RAF2 – LD37257p, Drosophila melanogaster

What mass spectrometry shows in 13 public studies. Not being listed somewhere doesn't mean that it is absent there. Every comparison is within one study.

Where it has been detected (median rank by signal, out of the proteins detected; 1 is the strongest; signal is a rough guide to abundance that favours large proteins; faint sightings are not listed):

S2R+ cells  no. 1300 of 4200 (1 study)
larva  no. 2100 of 5100 (2 studies, 860 to 3300)
testis  no. 2200 of 5700 (1 study)
head  no. 3500 of 5800 (2 studies, 3200 to 3900)
prepupa  no. 3900 of 6900 (1 study)

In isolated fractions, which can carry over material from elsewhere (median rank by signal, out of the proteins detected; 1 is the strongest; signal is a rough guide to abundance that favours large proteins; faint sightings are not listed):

Kc167 cells, nucleus  no. 190 of 3600 (1 study)
embryo, nuclear matrix  no. 150 of 1300 (1 study)
embryo, nucleus  no. 400 of 3600 (1 study)
L2-4 cells, final pellet  no. 440 of 3300 (1 study)

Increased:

P. entomophila infection (16 h) vs uninfected, in dissected guts of adult female Drosophila melanogaster: 1.5-fold (n=5)

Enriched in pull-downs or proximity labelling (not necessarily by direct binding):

NTAP-Ph pull-down vs mock pull-down, in anti-protein A pull-downs from cryo-milled Drosophila melanogaster embryos: 3.5-fold (n=3)
Panx-HA pull-down vs untagged control, in anti-HA pull-downs from Drosophila melanogaster: 7.2-fold (n=2)
Nxf2-HA pull-down vs untagged control, in anti-HA pull-downs from Drosophila melanogaster: 22-fold (n=2)